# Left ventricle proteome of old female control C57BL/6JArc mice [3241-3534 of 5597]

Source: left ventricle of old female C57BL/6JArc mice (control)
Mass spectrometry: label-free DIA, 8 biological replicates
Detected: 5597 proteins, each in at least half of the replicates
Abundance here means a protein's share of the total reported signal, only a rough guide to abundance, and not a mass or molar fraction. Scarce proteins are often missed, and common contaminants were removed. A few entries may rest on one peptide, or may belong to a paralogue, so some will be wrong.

gene name,protein,amount (ppm),found in
Cd163,Scavenger receptor cysteine-rich type 1 protein M130,9.9,7/8
Armt1,Damage-control phosphatase ARMT1,9.9,8/8
Snx1,Sorting nexin-1,9.9,8/8
Fuca2,Plasma alpha-L-fucosidase,9.9,8/8
Capn7,Calpain-7,9.9,8/8
Fermt3,Fermitin family homolog 3,9.8,8/8
Pcmtd1,Protein-L-isoaspartate O-methyltransferase domain-containing protein 1,9.8,8/8
Cdc42bpb,Serine/threonine-protein kinase MRCK beta,9.8,8/8
Dip2a,Disco-interacting protein 2 homolog A,9.8,8/8
Mettl17,"Ribosome assembly protein METTL17, mitochondrial",9.8,8/8
Ufm1,Ubiquitin-fold modifier 1,9.8,8/8
Trappc9,Trafficking protein particle complex subunit 9,9.8,8/8
Homer2,Homer protein homolog 2,9.8,8/8
Cox14,Cytochrome c oxidase assembly protein COX14,9.8,8/8
Alpl,"Alkaline phosphatase, tissue-nonspecific isozyme",9.8,8/8
Nup98,Nuclear pore complex protein Nup98-Nup96,9.8,8/8
CEFIP,Cardiac-enriched FHL2-interacting protein,9.8,8/8
Psmg1,Proteasome assembly chaperone 1,9.7,8/8
Sirt4,"NAD-dependent protein lipoamidase sirtuin-4, mitochondrial",9.7,8/8
Usp13,Ubiquitin carboxyl-terminal hydrolase 13,9.7,8/8
Uap1,UDP-N-acetylhexosamine pyrophosphorylase,9.7,8/8
Spns1,Protein spinster homolog 1,9.7,7/8
Ptprm,Receptor-type tyrosine-protein phosphatase mu,9.7,8/8
Bloc1s3,Biogenesis of lysosome-related organelles complex 1 subunit 3,9.7,8/8
Srrm2,Serine/arginine repetitive matrix protein 2,9.7,8/8
Rps6ka5,Ribosomal protein S6 kinase alpha-5,9.7,6/8
Rnf14,E3 ubiquitin-protein ligase RNF14,9.7,8/8
Cbr3,Carbonyl reductase [NADPH] 3,9.7,8/8
Alkbh7,"Alpha-ketoglutarate-dependent dioxygenase alkB homolog 7, mitochondrial",9.7,8/8
Cyct,"Cytochrome c, testis-specific",9.7,8/8
Rcc2,Protein RCC2,9.7,8/8
Q9CWB7,Glutaredoxin-like protein C5orf63 homolog,9.7,8/8
Rcan1,Calcipressin-1,9.7,8/8
Rptor,Regulatory-associated protein of mTOR,9.7,8/8
Ptdss2,Phosphatidylserine synthase 2,9.7,8/8
Mrpl42,Large ribosomal subunit protein mL42,9.6,8/8
Camk1,Calcium/calmodulin-dependent protein kinase type 1,9.6,8/8
Ppp6r2,Serine/threonine-protein phosphatase 6 regulatory subunit 2,9.6,8/8
Pm20d1,N-fatty-acyl-amino acid synthase/hydrolase PM20D1,9.6,8/8
Vps4b,Vacuolar protein sorting-associated protein 4B,9.6,8/8
Rsl1d1,Ribosomal L1 domain-containing protein 1,9.6,8/8
F12,Coagulation factor XII,9.6,8/8
Nedd4l,E3 ubiquitin-protein ligase NEDD4-like,9.6,8/8
Uckl1,Uridine-cytidine kinase-like 1,9.6,8/8
Cfd,Complement factor D,9.6,8/8
Mark2,Serine/threonine-protein kinase MARK2,9.6,8/8
Cdc34,Ubiquitin-conjugating enzyme E2 R1,9.5,8/8
Pspc1,Paraspeckle component 1,9.5,8/8
Lrrc8c,Volume-regulated anion channel subunit LRRC8C,9.5,8/8
Ppic,Peptidyl-prolyl cis-trans isomerase C,9.5,8/8
Daam1,Disheveled-associated activator of morphogenesis 1,9.5,8/8
Rangap1,Ran GTPase-activating protein 1,9.5,8/8
Smc3,Structural maintenance of chromosomes protein 3,9.5,8/8
S100a16,Protein S100-A16,9.5,8/8
Rabep1,Rab GTPase-binding effector protein 1,9.5,8/8
Ifi35,Interferon-induced 35 kDa protein homolog,9.5,8/8
Bclaf1,Bcl-2-associated transcription factor 1,9.5,8/8
Babam1,BRISC and BRCA1-A complex member 1,9.5,8/8
Asap1,"Arf-GAP with SH3 domain, ANK repeat and PH domain-containing protein 1",9.5,8/8
Q0VG49,Uncharacterized protein C15orf61 homolog,9.5,8/8
Fkbp5,Peptidyl-prolyl cis-trans isomerase FKBP5,9.5,8/8
Otud7b,OTU domain-containing protein 7B,9.5,7/8
Cd9,CD9 antigen,9.5,8/8
Fcgrt,IgG receptor FcRn large subunit p51,9.5,8/8
Zpr1,Zinc finger protein ZPR1,9.4,8/8
Sardh,"Sarcosine dehydrogenase, mitochondrial",9.4,8/8
Rigi,Antiviral innate immune response receptor RIG-I,9.4,8/8
Xpo5,Exportin-5,9.4,8/8
Gfod1,Glucose-fructose oxidoreductase domain-containing protein 1,9.4,8/8
Mogs,Mannosyl-oligosaccharide glucosidase,9.4,8/8
Plekhm2,Pleckstrin homology domain-containing family M member 2,9.4,8/8
Lgmn,Legumain,9.4,8/8
Sf3b6,Splicing factor 3B subunit 6,9.4,8/8
Carm1,Histone-arginine methyltransferase CARM1,9.4,8/8
Optn,Optineurin,9.4,8/8
Lrrc20,Leucine-rich repeat-containing protein 20,9.4,8/8
Ccdc22,Coiled-coil domain-containing protein 22,9.4,8/8
Jam3,Junctional adhesion molecule C,9.4,8/8
Igtp,Immunity-related GTPase family M protein 3,9.4,8/8
Baz1b,Tyrosine-protein kinase BAZ1B,9.3,8/8
Plcg1,"1-phosphatidylinositol 4,5-bisphosphate phosphodiesterase gamma-1",9.3,8/8
Tnpo2,Transportin-2,9.3,8/8
Thnsl2,Threonine synthase-like 2,9.3,8/8
Xrcc5,X-ray repair cross-complementing protein 5,9.3,8/8
Cpa3,Mast cell carboxypeptidase A,9.3,7/8
Brca2,Breast cancer type 2 susceptibility protein homolog,9.3,7/8
Acly,ATP-citrate synthase,9.3,8/8
Cuta,Protein CutA,9.3,8/8
Epm2aip1,EPM2A-interacting protein 1,9.3,8/8
Sf3a3,Splicing factor 3A subunit 3,9.3,8/8
Nos3,Nitric oxide synthase 3,9.3,8/8
Gatd1,Glutamine amidotransferase-like class 1 domain-containing protein 1,9.3,8/8
Igkv7-33,Ig kappa chain V-I region S107A,9.2,6/8
Efemp1,EGF-containing fibulin-like extracellular matrix protein 1,9.2,7/8
Osbpl9,Oxysterol-binding protein-related protein 9,9.2,8/8
Mfsd3,Major facilitator superfamily domain-containing protein 3,9.2,8/8
Nub1,NEDD8 ultimate buster 1,9.2,8/8
Dpp9,Dipeptidyl peptidase 9,9.2,8/8
Ppat,Amidophosphoribosyltransferase,9.2,8/8
Abcf3,ATP-binding cassette sub-family F member 3,9.2,8/8
Plcg2,"1-phosphatidylinositol 4,5-bisphosphate phosphodiesterase gamma-2",9.2,8/8
Ly6e,Lymphocyte antigen 6E,9.2,7/8
Rabgap1,Rab GTPase-activating protein 1,9.1,8/8
Kpna2,Importin subunit alpha-1,9.1,8/8
Supt5h,Transcription elongation factor SPT5,9.1,8/8
Ak6,Adenylate kinase isoenzyme 6,9.1,8/8
Cryzl1,Quinone oxidoreductase-like protein 1,9.1,8/8
Mrpl35,Large ribosomal subunit protein bL35m,9.1,8/8
Stmn1,Stathmin,9.1,8/8
Cdk16,Cyclin-dependent kinase 16,9.1,8/8
Eif2b1,Translation initiation factor eIF2B subunit alpha,9.1,8/8
Dnaja1,DnaJ homolog subfamily A member 1,9.1,8/8
Wdr37,WD repeat-containing protein 37,9,8/8
Cox10,"Protoheme IX farnesyltransferase, mitochondrial",9,8/8
Mt1,Metallothionein-1,9,7/8
Brcc3dc,Lys-63-specific deubiquitinase BRCC36-like,9,8/8
Lxn,Latexin,9,8/8
Borcs6,BLOC-1-related complex subunit 6,9,8/8
Stbd1,Starch-binding domain-containing protein 1,9,8/8
Efl1,Elongation factor-like GTPase 1,9,8/8
P01638,Ig kappa chain V-V region L6,9,8/8
Alpk2,Alpha-protein kinase 2,9,8/8
Cog5,Conserved oligomeric Golgi complex subunit 5,9,8/8
Gdpgp1,GDP-D-glucose phosphorylase 1,9,8/8
Cdk5rap3,CDK5 regulatory subunit-associated protein 3,8.9,8/8
Cacnb3,Voltage-dependent L-type calcium channel subunit beta-3,8.9,8/8
Pld3,5'-3' exonuclease PLD3,8.9,8/8
Srp14,Signal recognition particle 14 kDa protein,8.9,8/8
Fn3krp,Ketosamine-3-kinase,8.9,8/8
Ttc7b,Tetratricopeptide repeat protein 7B,8.9,8/8
Crot,Peroxisomal carnitine O-octanoyltransferase,8.9,8/8
Necap2,Adaptin ear-binding coat-associated protein 2,8.9,8/8
Ubtf,Nucleolar transcription factor 1,8.8,8/8
Exoc2,Exocyst complex component 2,8.8,8/8
Sephs2,"Selenide, water dikinase 2",8.8,8/8
Higd1b,HIG1 domain family member 1B,8.8,8/8
Ppip5k1,Inositol hexakisphosphate and diphosphoinositol-pentakisphosphate kinase 1,8.8,8/8
Odr4,Protein odr-4 homolog,8.8,8/8
Fkbp9,Peptidyl-prolyl cis-trans isomerase FKBP9,8.8,8/8
Pi4k2a,Phosphatidylinositol 4-kinase type 2-alpha,8.8,8/8
Nmral1,NmrA-like family domain-containing protein 1,8.8,8/8
Slc27a4,Long-chain fatty acid transport protein 4,8.8,8/8
Hbs1l,HBS1-like protein,8.8,8/8
Pfkfb1,"6-phosphofructo-2-kinase/fructose-2,6-bisphosphatase 1",8.8,8/8
Vps37c,Vacuolar protein sorting-associated protein 37C,8.8,8/8
Wdpcp,WD repeat-containing and planar cell polarity effector protein fritz homolog,8.8,6/8
Psme3ip1,PSME3-interacting protein,8.7,8/8
Sp100,Nuclear autoantigen Sp-100,8.7,8/8
Qtrt1,Queuine tRNA-ribosyltransferase catalytic subunit 1,8.7,8/8
Brcc3,Lys-63-specific deubiquitinase BRCC36,8.7,8/8
Atp2a3,Sarcoplasmic/endoplasmic reticulum calcium ATPase 3,8.7,8/8
Ufsp2,Ufm1-specific protease 2,8.7,8/8
Glyr1,Cytokine-like nuclear factor N-PAC,8.7,8/8
Hif1an,Hypoxia-inducible factor 1-alpha inhibitor,8.7,8/8
Upp1,Uridine phosphorylase 1,8.7,8/8
Dhx30,ATP-dependent RNA helicase DHX30,8.7,8/8
Mrps18c,Small ribosomal subunit protein bS18m,8.7,8/8
Dnajc16,DnaJ homolog subfamily C member 16,8.7,8/8
Ablim3,Actin-binding LIM protein 3,8.7,8/8
H6pd,GDH/6PGL endoplasmic bifunctional protein,8.7,8/8
Pald1,Paladin,8.6,8/8
Pfas,Phosphoribosylformylglycinamidine synthase,8.6,8/8
Slc49a4,Solute carrier family 49 member 4,8.6,8/8
Arhgef6,Rho guanine nucleotide exchange factor 6,8.6,8/8
Rbfox2,RNA binding protein fox-1 homolog 2,8.6,8/8
Fkbp7,Peptidyl-prolyl cis-trans isomerase FKBP7,8.6,8/8
Cnpy4,Protein canopy homolog 4,8.6,8/8
Borcs8,BLOC-1-related complex subunit 8,8.6,8/8
Sec63,Translocation protein SEC63 homolog,8.6,8/8
Sae1,SUMO-activating enzyme subunit 1,8.6,8/8
Pcna,Proliferating cell nuclear antigen,8.6,8/8
Ranbp2,E3 SUMO-protein ligase RanBP2,8.6,8/8
Rcc1l,RCC1-like G exchanging factor-like protein,8.6,8/8
D17h6s53e,Uncharacterized protein C6orf47 homolog,8.5,8/8
Atg9a,Autophagy-related protein 9A,8.5,8/8
Tmem88,Transmembrane protein 88,8.5,7/8
Hax1,HCLS1-associated protein X-1,8.5,8/8
Brox,BRO1 domain-containing protein BROX,8.5,8/8
Tom1l1,TOM1-like protein 1,8.5,8/8
Arrb1,Beta-arrestin-1,8.5,8/8
Hebp1,Heme-binding protein 1,8.5,8/8
Rbms1,"RNA-binding motif, single-stranded-interacting protein 1",8.5,8/8
Mkrn2,E3 ubiquitin-protein ligase makorin-2,8.5,8/8
Shq1,Protein SHQ1 homolog,8.5,6/8
Nup54,Nuclear pore complex protein Nup54,8.4,8/8
Vps33b,Vacuolar protein sorting-associated protein 33B,8.4,8/8
Mms19,MMS19 nucleotide excision repair protein homolog,8.4,8/8
Ppp2r3d,Serine/threonine-protein phosphatase 2A regulatory subunit B'' subunit delta,8.4,8/8
Gpat3,Glycerol-3-phosphate acyltransferase 3,8.4,8/8
Ankrd28,Serine/threonine-protein phosphatase 6 regulatory ankyrin repeat subunit A,8.4,8/8
Chd4,Chromodomain-helicase-DNA-binding protein 4,8.4,8/8
Srsf6,Serine/arginine-rich splicing factor 6,8.4,8/8
Tprg1l,Tumor protein p63-regulated gene 1-like protein,8.4,8/8
Gucy1a1,Guanylate cyclase soluble subunit alpha-1,8.4,8/8
Gfpt1,Glutamine--fructose-6-phosphate aminotransferase [isomerizing] 1,8.4,8/8
Mmgt1,ER membrane protein complex subunit 5,8.4,8/8
Pex16,Peroxisomal membrane protein PEX16,8.4,8/8
Rab3gap2,Rab3 GTPase-activating protein non-catalytic subunit,8.4,8/8
Ada,Adenosine deaminase,8.3,8/8
Txnip,Thioredoxin-interacting protein,8.3,8/8
Atg10,Ubiquitin-like-conjugating enzyme ATG10,8.3,6/8
Acot8,Acyl-coenzyme A thioesterase 8,8.3,8/8
Eif2b5,Translation initiation factor eIF2B subunit epsilon,8.3,8/8
Slc25a29,Mitochondrial basic amino acids transporter,8.3,8/8
Babam2,BRISC and BRCA1-A complex member 2,8.3,8/8
Chtop,Chromatin target of PRMT1 protein,8.3,8/8
Smarca5,SWI/SNF-related matrix-associated actin-dependent regulator of chromatin subfamily A member 5,8.3,8/8
Prph,Peripherin,8.3,8/8
Tbc1d9b,TBC1 domain family member 9B,8.3,8/8
Limd1,LIM domain-containing protein 1,8.3,8/8
Enpp4,Bis(5'-adenosyl)-triphosphatase enpp4,8.3,8/8
Syk,Tyrosine-protein kinase SYK,8.3,8/8
Prepl,Prolyl endopeptidase-like,8.3,8/8
Eps15,Epidermal growth factor receptor substrate 15,8.3,8/8
Mrm1,"rRNA methyltransferase 1, mitochondrial",8.2,8/8
Prkaa1,5'-AMP-activated protein kinase catalytic subunit alpha-1,8.2,8/8
Dkc1,H/ACA ribonucleoprotein complex subunit DKC1,8.2,8/8
Synj1,Synaptojanin-1,8.2,8/8
Nsun2,RNA cytosine C(5)-methyltransferase NSUN2,8.2,8/8
Strn4,Striatin-4,8.2,8/8
Nsun4,5-cytosine rRNA methyltransferase NSUN4,8.2,8/8
Rgl2,Ral guanine nucleotide dissociation stimulator-like 2,8.2,8/8
Coq8b,"Atypical kinase COQ8B, mitochondrial",8.2,8/8
Ppp2r2d,Serine/threonine-protein phosphatase 2A 55 kDa regulatory subunit B delta isoform,8.2,8/8
Ngly1,Peptide-N(4)-(N-acetyl-beta-glucosaminyl)asparagine amidase,8.2,8/8
Niban2,Protein Niban 2,8.2,8/8
Ptpn1,Tyrosine-protein phosphatase non-receptor type 1,8.2,8/8
Trim25,E3 ubiquitin/ISG15 ligase TRIM25,8.2,8/8
Actr3b,Actin-related protein 3B,8.2,8/8
Epha4,Ephrin type-A receptor 4,8.2,8/8
Rbbp4,Histone-binding protein RBBP4,8.2,8/8
Eif4g3,Eukaryotic translation initiation factor 4 gamma 3,8.1,8/8
Ube2h,Ubiquitin-conjugating enzyme E2 H,8.1,8/8
Abcc1,Multidrug resistance-associated protein 1,8.1,8/8
Mlkl,Mixed lineage kinase domain-like protein,8.1,8/8
Yrdc,Threonylcarbamoyl-AMP synthase,8.1,8/8
Exosc8,Exosome complex component RRP43,8.1,8/8
Mrpl33,Large ribosomal subunit protein bL33m,8.1,8/8
Ttc39b,Tetratricopeptide repeat protein 39B,8.1,8/8
Naa35,"N-alpha-acetyltransferase 35, NatC auxiliary subunit",8.1,8/8
Smpdl3a,Cyclic GMP-AMP phosphodiesterase SMPDL3A,8.1,8/8
Mtr,Methionine synthase,8.1,8/8
Numb,Protein numb homolog,8.1,8/8
Nudt14,Uridine diphosphate glucose pyrophosphatase NUDT14,8.1,8/8
Ccar1,Cell division cycle and apoptosis regulator protein 1,8.1,8/8
Gfus,GDP-L-fucose synthase,8.1,8/8
Ifit3,Interferon-induced protein with tetratricopeptide repeats 3,8.1,8/8
Lmf2,Lipase maturation factor 2,8.1,8/8
Ap1s2,AP-1 complex subunit sigma-2,8.1,8/8
Ptgfrn,Prostaglandin F2 receptor negative regulator,8,8/8
Mtus2,Microtubule-associated tumor suppressor candidate 2 homolog,8,8/8
Dock1,Dedicator of cytokinesis protein 1,8,8/8
Tmem106b,Transmembrane protein 106B,8,8/8
Coq2,"4-hydroxybenzoate polyprenyltransferase, mitochondrial",8,8/8
Mrm3,"rRNA methyltransferase 3, mitochondrial",8,8/8
Mrm2,"rRNA methyltransferase 2, mitochondrial",8,8/8
Rnps1,RNA-binding protein with serine-rich domain 1,8,8/8
Lgals3bp,Galectin-3-binding protein,8,8/8
Atp2b4,Plasma membrane calcium-transporting ATPase 4,8,8/8
Prrc2a,Protein PRRC2A,8,8/8
Trappc11,Trafficking protein particle complex subunit 11,8,8/8
Plekha2,Pleckstrin homology domain-containing family A member 2,8,8/8
Igkv12-41,Immunoglobulin kappa chain variable 12-41,8,8/8
Inpp5d,"Phosphatidylinositol 3,4,5-trisphosphate 5-phosphatase 1",8,8/8
Alox5,Polyunsaturated fatty acid 5-lipoxygenase,8,8/8
Ube3c,Ubiquitin-protein ligase E3C,8,8/8
Dpm3,Dolichol-phosphate mannosyltransferase subunit 3,7.9,7/8
Gpld1,Phosphatidylinositol-glycan-specific phospholipase D,7.9,8/8
Aip,AH receptor-interacting protein,7.9,8/8
Lmod3,Leiomodin-3,7.9,8/8
Tgfb1i1,Transforming growth factor beta-1-induced transcript 1 protein,7.9,8/8
Adss2,Adenylosuccinate synthetase isozyme 2,7.9,8/8
Dennd10,DENN domain-containing protein 10,7.9,8/8
Dcaf6,DDB1- and CUL4-associated factor 6,7.9,8/8
Supt16h,FACT complex subunit SPT16,7.9,8/8
Rab24,Ras-related protein Rab-24,7.9,8/8
Psip1,PC4 and SFRS1-interacting protein,7.9,8/8
Ube2g2,Ubiquitin-conjugating enzyme E2 G2,7.9,8/8
Dtx3l,E3 ubiquitin-protein ligase DTX3L,7.9,8/8
Rps6kb2,Ribosomal protein S6 kinase beta-2,7.9,8/8
Ap3m1,AP-3 complex subunit mu-1,7.9,8/8
Hip1,Huntingtin-interacting protein 1,7.9,8/8
Gabarapl2,Gamma-aminobutyric acid receptor-associated protein-like 2,7.9,8/8
Gtpbp6,Putative GTP-binding protein 6,7.9,7/8
Chkb,Choline/ethanolamine kinase,7.8,8/8
Serpina10,Protein Z-dependent protease inhibitor,7.8,8/8
Pir,Pirin,7.8,8/8
Copz2,Coatomer subunit zeta-2,7.8,8/8
Mtif3,"Translation initiation factor IF-3, mitochondrial",7.8,8/8
Mtg1,Mitochondrial ribosome-associated GTPase 1,7.8,8/8
Pard3,Partitioning defective 3 homolog,7.8,8/8
Ccdc190,Coiled-coil domain-containing protein 190,7.8,7/8
Pnkp,Bifunctional polynucleotide phosphatase/kinase,7.8,8/8
Nasp,Nuclear autoantigenic sperm protein,7.8,8/8